PHF24, PHD finger protein 24 in Sus scrofa

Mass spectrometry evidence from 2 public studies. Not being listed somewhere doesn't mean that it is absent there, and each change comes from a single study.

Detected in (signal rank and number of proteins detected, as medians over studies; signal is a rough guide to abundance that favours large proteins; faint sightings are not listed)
caudate nucleus: rank 490 of 5100 (1 study)
cerebral cortex: rank 510 of 4600 (1 study)
pituitary gland: rank 3400 of 6400 (1 study)